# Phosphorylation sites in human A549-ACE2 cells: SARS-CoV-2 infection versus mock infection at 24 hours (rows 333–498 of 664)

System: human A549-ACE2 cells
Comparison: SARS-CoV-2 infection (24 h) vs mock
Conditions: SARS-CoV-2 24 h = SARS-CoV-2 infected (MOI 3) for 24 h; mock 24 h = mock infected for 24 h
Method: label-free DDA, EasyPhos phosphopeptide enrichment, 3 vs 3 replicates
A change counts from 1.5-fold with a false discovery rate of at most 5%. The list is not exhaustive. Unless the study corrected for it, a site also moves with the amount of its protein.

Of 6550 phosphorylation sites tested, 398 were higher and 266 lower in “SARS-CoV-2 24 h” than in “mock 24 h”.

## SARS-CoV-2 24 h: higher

| symbol | site | accession | protein | fold change |
| --- | --- | --- | --- | --- |
| FAM169A | S379 | Q9Y6X4 | Soluble lamin-associated protein of 75 kDa | 2.6-fold |
| SQSTM1 | T269 | Q13501 | Sequestosome-1 | 2.6-fold |
| NEFM | S667 and/or S672 | P07197 | Neurofilament medium polypeptide | 2.6-fold |
| LEO1 | S277 and/or S279 | Q8WVC0 | RNA polymerase-associated protein LEO1 | 2.6-fold |
| MAP1B | S970 | P46821 | Microtubule-associated protein 1B | 2.6-fold |
| NF1 | S2543 | P21359 | Neurofibromin | 2.6-fold |
| ACIN1 | S710 | Q9UKV3 | Apoptotic chromatin condensation inducer in the nucleus | 2.6-fold |
| SLK | S344 | Q9H2G2 | STE20-like serine/threonine-protein kinase | 2.5-fold |
| WIZ | S1151 | O95785 | Protein Wiz | 2.5-fold |
| TBC1D5 | S541 | Q92609 | TBC1 domain family member 5 | 2.5-fold |
| MYCBP2 | S3478 | O75592 | E3 ubiquitin-protein ligase MYCBP2 | 2.5-fold |
| STMN1/STMN2 | S46 | P16949 | Stathmin | 2.5-fold |
| HSPA4 | T538 | P34932 | Heat shock 70 kDa protein 4 | 2.5-fold |
| MAP1B | S1852 | P46821 | Microtubule-associated protein 1B | 2.5-fold |
| HMGA1 | S44 | P17096 | High mobility group protein HMG-I/HMG-Y | 2.5-fold |
| PACS2 | S349 | Q86VP3 | Phosphofurin acidic cluster sorting protein 2 | 2.5-fold |
| SLC1A5 | S539 | Q15758 | Neutral amino acid transporter B(0) | 2.5-fold |
| EIF5B | S107 | O60841 | Eukaryotic translation initiation factor 5B | 2.5-fold |
| PHIP | S1783 | Q8WWQ0 | PH-interacting protein | 2.5-fold |
| PLCB3 | S537 | Q01970 | 1-phosphatidylinositol 4,5-bisphosphate phosphodiesterase beta-3 | 2.5-fold |
| PGRMC2 | S90 | O15173 | Membrane-associated progesterone receptor component 2 | 2.5-fold |
| BAZ1B | S166 | Q9UIG0 | Tyrosine-protein kinase BAZ1B | 2.4-fold |
| MACF1 | S3927 | Q9UPN3 | Microtubule-actin cross-linking factor 1, isoforms 1/2/3/4/5 | 2.4-fold |
| CAV2 | S18 | P51636 | Caveolin-2 | 2.4-fold |
| HSP90B1 | S306 | P14625 | Endoplasmin | 2.4-fold |
| IMUP | S29 | Q9GZP8 | Immortalization up-regulated protein | 2.4-fold |
| PPP1R9B | S100 | Q96SB3 | Neurabin-2 | 2.4-fold |
| AHNAK | S216 | Q09666 | Neuroblast differentiation-associated protein AHNAK | 2.4-fold |
| TNS3 | S776 | Q68CZ2 | Tensin-3 | 2.4-fold |
| KIF2A | S75 | O00139 | Kinesin-like protein KIF2A | 2.4-fold |
| EML4 | S978 | Q9HC35 | Echinoderm microtubule-associated protein-like 4 | 2.4-fold |
| F11R | S284 and/or S287 | Q9Y624 | Junctional adhesion molecule A | 2.4-fold |
| TRIM16 | S60 | O95361 | Tripartite motif-containing protein 16 | 2.4-fold |
| SH2D4A | S315 | Q9H788 | SH2 domain-containing protein 4A | 2.4-fold |
| ATF7IP | S559 | Q6VMQ6 | Activating transcription factor 7-interacting protein 1 | 2.4-fold |
| GPKOW | S42 | Q92917 | G-patch domain and KOW motifs-containing protein | 2.3-fold |
| HUWE1 | S1368 | Q7Z6Z7 | E3 ubiquitin-protein ligase HUWE1 | 2.3-fold |
| HSPB1 | S82 | P04792 | Heat shock protein beta-1 | 2.3-fold |
| CDK13 | T871 | Q14004 | Cyclin-dependent kinase 13 | 2.3-fold |
| NASP | T390 | P49321 | Nuclear autoantigenic sperm protein | 2.3-fold |
| LIMD1 | S277 | Q9UGP4 | LIM domain-containing protein 1 | 2.3-fold |
| NASP | T477 | P49321 | Nuclear autoantigenic sperm protein | 2.3-fold |
| ZYX | S344 | Q15942 | Zyxin | 2.3-fold |
| MYCBP2 | S2687 | O75592 | E3 ubiquitin-protein ligase MYCBP2 | 2.3-fold |
| ACIN1 | S243 | Q9UKV3 | Apoptotic chromatin condensation inducer in the nucleus | 2.3-fold |
| SLC16A1 | S498 | P53985 | Monocarboxylate transporter 1 | 2.3-fold |
| IWS1 | S365 | Q96ST2 | Protein IWS1 homolog | 2.3-fold |
| CARMIL1 | S1288 | Q5VZK9 | F-actin-uncapping protein LRRC16A | 2.3-fold |
| PAK1 | T185 | Q13153 | Serine/threonine-protein kinase PAK 1 | 2.3-fold |
| MATR3 | S188 | P43243 | Matrin-3 | 2.3-fold |
| TJP1 | S617 | Q07157 | Tight junction protein 1 | 2.3-fold |
| MYCBP2 | T2683 | O75592 | E3 ubiquitin-protein ligase MYCBP2 | 2.2-fold |
| SAFB2/SAFB | S233 | Q14151 | Scaffold attachment factor B2 | 2.2-fold |
| MAP7 | S183 | Q14244 | Ensconsin | 2.2-fold |
| TRIM28 | S473 | Q13263 | Transcription intermediary factor 1-beta | 2.2-fold |
| TRRAP | S2051 | Q9Y4A5 | Transformation/transcription domain-associated protein | 2.2-fold |
| NRDC | S94 | O43847 | Nardilysin | 2.2-fold |
| JUN | T239 and/or S243 | P05412 | Transcription factor Jun | 2.2-fold |
| EIF5B | S113 | O60841 | Eukaryotic translation initiation factor 5B | 2.2-fold |
| CTTN | S405 | Q14247 | Src substrate cortactin | 2.2-fold |
| SNX2 | S119 | O60749 | Sorting nexin-2 | 2.2-fold |
| ADD1 | S355 | P35611 | Alpha-adducin | 2.2-fold |
| AKAP12 | S554 | Q02952 | A-kinase anchor protein 12 | 2.2-fold |
| CTTN | T401 | Q14247 | Src substrate cortactin | 2.2-fold |
| MDN1 | S4538 | Q9NU22 | Midasin | 2.2-fold |
| CSRP1 | S192 | P21291 | Cysteine and glycine-rich protein 1 | 2.2-fold |
| PPP6R1 | S530 | Q9UPN7 | Serine/threonine-protein phosphatase 6 regulatory subunit 1 | 2.2-fold |
| VAPB | S206 | O95292 | Vesicle-associated membrane protein-associated protein B/C | 2.1-fold |
| CAV2 | Y19 | P51636 | Caveolin-2 | 2.1-fold |
| PLEKHF2 | S226 | Q9H8W4 | Pleckstrin homology domain-containing family F member 2 | 2.1-fold |
| MAP1A | S2022 | P78559 | Microtubule-associated protein 1A | 2.1-fold |
| FAM169A | S376 | Q9Y6X4 | Soluble lamin-associated protein of 75 kDa | 2.1-fold |
| HECTD1 | S1533 | Q9ULT8 | E3 ubiquitin-protein ligase HECTD1 | 2.1-fold |
| PTPN3 | S357 | P26045 | Tyrosine-protein phosphatase non-receptor type 3 | 2.1-fold |
| TBC1D10B | S687 | Q4KMP7 | TBC1 domain family member 10B | 2.1-fold |
| SF3A3 | S365 and/or S367 and/or S369 | Q12874 | Splicing factor 3A subunit 3 | 2.1-fold |
| SRRM2 | S846 | Q9UQ35 | Serine/arginine repetitive matrix protein 2 | 2.1-fold |
| RALBP1 | S34 | Q15311 | RalA-binding protein 1 | 2.1-fold |
| TRAPPC10 | S708 | P48553 | Trafficking protein particle complex subunit 10 | 2.1-fold |
| RBM6 | S360 | P78332 | RNA-binding protein 6 | 2.1-fold |
| TXLNA | S515 | P40222 | Alpha-taxilin | 2.1-fold |
| TNIK | S640 | Q9UKE5 | TRAF2 and NCK-interacting protein kinase | 2.1-fold |
| PRKD1 | S249 | Q15139 | Serine/threonine-protein kinase D1 | 2.1-fold |

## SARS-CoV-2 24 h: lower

| gene | residue | accession | protein | fold change |
| --- | --- | --- | --- | --- |
| HTATSF1 | S445 | O43719 | 17S U2 SnRNP complex component HTATSF1 | 1.8-fold |
| OBI1 | S592 | Q5W0B1 | ORC ubiquitin ligase 1 | 1.8-fold |
| BAZ2A | S509 | Q9UIF9 | Bromodomain adjacent to zinc finger domain protein 2A | 1.8-fold |
| SRRM2 | S1550 | Q9UQ35 | Serine/arginine repetitive matrix protein 2 | 1.8-fold |
| MKI67 | S579 | P46013 | Proliferation marker protein Ki-67 | 1.8-fold |
| SRSF2 | S191 | Q01130 | Serine/arginine-rich splicing factor 2 | 1.8-fold |
| PAK4 | S148 | O96013 | Serine/threonine-protein kinase PAK 4 | 1.8-fold |
| MNX1 | S77 and/or S79 | P50219 | Motor neuron and pancreas homeobox protein 1 | 1.8-fold |
| PCDH7 | S1000 | O60245 | Protocadherin-7 | 1.7-fold |
| YTHDC2 | S1223 | Q9H6S0 | 3'-5' RNA helicase YTHDC2 | 1.7-fold |
| HIRIP3 | S223 | Q9BW71 | HIRA-interacting protein 3 | 1.7-fold |
| MED1 | S1401 | Q15648 | Mediator of RNA polymerase II transcription subunit 1 | 1.7-fold |
| NSD1 | S483 and/or S486 | Q96L73 | Histone-lysine N-methyltransferase, H3 lysine-36 specific | 1.7-fold |
| RIF1 | S2161 | Q5UIP0 | Telomere-associated protein RIF1 | 1.7-fold |
| PRRC2C | S2694 | Q9Y520 | Protein PRRC2C | 1.7-fold |
| ZFC3H1 | S809 | O60293 | Zinc finger C3H1 domain-containing protein | 1.7-fold |
| MICALL1 | S644 | Q8N3F8 | MICAL-like protein 1 | 1.7-fold |
| ANKRD17 | S2401 | O75179 | Ankyrin repeat domain-containing protein 17 | 1.7-fold |
| DTL | T516 | Q9NZJ0 | Denticleless protein homolog | 1.7-fold |
| ZC3H4 | S1269 | Q9UPT8 | Zinc finger CCCH domain-containing protein 4 | 1.7-fold |
| SUPT6H | S1535 | Q7KZ85 | Transcription elongation factor SPT6 | 1.7-fold |
| LSM14B | S154 | Q9BX40 | Protein LSM14 homolog B | 1.7-fold |
| HUWE1 | S2362 | Q7Z6Z7 | E3 ubiquitin-protein ligase HUWE1 | 1.7-fold |
| ZFPM2 | S434 | Q8WW38 | Zinc finger protein ZFPM2 | 1.7-fold |
| ZBTB10 | S210 | Q96DT7 | Zinc finger and BTB domain-containing protein 10 | 1.7-fold |
| RBM6 | S1025 | P78332 | RNA-binding protein 6 | 1.7-fold |
| MYH10 | S1937 | P35580 | Myosin-10 | 1.7-fold |
| CEP43 | S160 | O95684 | Centrosomal protein 43 | 1.7-fold |
| TCOF1 | S1228 | Q13428 | Treacle protein | 1.7-fold |
| TTC4 | S51 | O95801 | Tetratricopeptide repeat protein 4 | 1.7-fold |
| PPP1R14A | S26 | Q96A00 | Protein phosphatase 1 regulatory subunit 14A | 1.7-fold |
| TOP1 | S112 | P11387 | DNA topoisomerase 1 | 1.7-fold |
| NSD2 | T110 and/or T115 | O96028 | Histone-lysine N-methyltransferase NSD2 | 1.7-fold |
| GLI4 | S86 | P10075 | Zinc finger protein GLI4 | 1.7-fold |
| PTPN13 | S908 | Q12923 | Tyrosine-protein phosphatase non-receptor type 13 | 1.7-fold |
| POM121C/POM121 | S2 | A8CG34 | Nuclear envelope pore membrane protein POM 121C | 1.7-fold |
| SRRM2 | S2702 and/or S2706 | Q9UQ35 | Serine/arginine repetitive matrix protein 2 | 1.7-fold |
| DENR | S73 | O43583 | Density-regulated protein | 1.7-fold |
| SF3B1 | T326 | O75533 | Splicing factor 3B subunit 1 | 1.7-fold |
| RBM25 | S677 | P49756 | RNA-binding protein 25 | 1.7-fold |
| LARP6 | S447 | Q9BRS8 | La-related protein 6 | 1.7-fold |
| IRS4 | S757 | O14654 | Insulin receptor substrate 4 | 1.7-fold |
| MAGI1 | S1361 | Q96QZ7 | Membrane-associated guanylate kinase, WW and PDZ domain-containing protein 1 | 1.7-fold |
| ULK1 | S716 | O75385 | Serine/threonine-protein kinase ULK1 | 1.6-fold |
| ULK1 | S719 | O75385 | Serine/threonine-protein kinase ULK1 | 1.6-fold |
| FAM234A | S21 | Q9H0X4 | Protein FAM234A | 1.6-fold |
| ARID3A | S77 | Q99856 | AT-rich interactive domain-containing protein 3A | 1.6-fold |
| VRK3 | S59 | Q8IV63 | Serine/threonine-protein kinase VRK3 | 1.6-fold |
| RPRD2 | T723 | Q5VT52 | Regulation of nuclear pre-mRNA domain-containing protein 2 | 1.6-fold |
| PTPN13 | S911 | Q12923 | Tyrosine-protein phosphatase non-receptor type 13 | 1.6-fold |
| RANBP2 | S781 | P49792 | E3 SUMO-protein ligase RanBP2 | 1.6-fold |
| NSRP1 | T275 | Q9H0G5 | Nuclear speckle splicing regulatory protein 1 | 1.6-fold |
| FANCD2 | S1435 | Q9BXW9 | Fanconi anemia group D2 protein | 1.6-fold |
| CDK12 | S423 | Q9NYV4 | Cyclin-dependent kinase 12 | 1.6-fold |
| SF3B1 | T328 | O75533 | Splicing factor 3B subunit 1 | 1.6-fold |
| XPC | S399 | Q01831 | DNA repair protein complementing XP-C cells | 1.6-fold |
| PKP4 | S776 | Q99569 | Plakophilin-4 | 1.6-fold |
| PABIR2 | S137 and/or S141 | Q7Z309 | PABIR family member 2 | 1.6-fold |
| RBL1 | S1037 | P28749 | Retinoblastoma-like protein 1 | 1.6-fold |
| ZRANB2 | S181 | O95218 | Zinc finger Ran-binding domain-containing protein 2 | 1.6-fold |
| TCOF1 | S1376 | Q13428 | Treacle protein | 1.6-fold |
| YBX1 | S174 | P67809 | Y-box-binding protein 1 | 1.6-fold |
| EIF4ENIF1 | S564 | Q9NRA8 | Eukaryotic translation initiation factor 4E transporter | 1.6-fold |
| TOP2A | S4 | P11388 | DNA topoisomerase 2-alpha | 1.6-fold |
| ARID1A | S696 | O14497 | AT-rich interactive domain-containing protein 1A | 1.6-fold |
| TRPS1 | S90 | Q9UHF7 | Zinc finger transcription factor Trps1 | 1.6-fold |
| TBX2 | S653 and/or S657 | Q13207 | T-box transcription factor TBX2 | 1.6-fold |
| MARCKS | S145 | P29966 | Myristoylated alanine-rich C-kinase substrate | 1.6-fold |
| NPM1 | S254 | P06748 | Nucleophosmin | 1.6-fold |
| IRS4 | S751 | O14654 | Insulin receptor substrate 4 | 1.6-fold |
| AMOT | S200 | Q4VCS5 | Angiomotin | 1.6-fold |
| KLC1 | S521 | Q07866 | Kinesin light chain 1 | 1.6-fold |
| KLC1 | S524 | Q07866 | Kinesin light chain 1 | 1.6-fold |
| LARP1 | S143 | Q6PKG0 | La-related protein 1 | 1.6-fold |
| LMNB1/LMNB2 | S391 | P20700 | Lamin-B1 | 1.6-fold |
| SUDS3 | S53 | Q9H7L9 | Sin3 histone deacetylase corepressor complex component SDS3 | 1.6-fold |
| EIF4G1 | T205 | Q04637 | Eukaryotic translation initiation factor 4 gamma 1 | 1.6-fold |
| TBX2 | S705 and/or S710 | Q13207 | T-box transcription factor TBX2 | 1.6-fold |
| CSPP1 | S920 | Q1MSJ5 | Centrosome and spindle pole-associated protein 1 | 1.6-fold |
| RIOK2 | S332 | Q9BVS4 | Serine/threonine-protein kinase RIO2 | 1.6-fold |
| LMNB1/LMNB2 | S393 | P20700 | Lamin-B1 | 1.6-fold |
| CEP170 | S356 and/or S359 | Q5SW79 | Centrosomal protein of 170 kDa | 1.6-fold |
| MLF1 | S34 | P58340 | Myeloid leukemia factor 1 | 1.6-fold |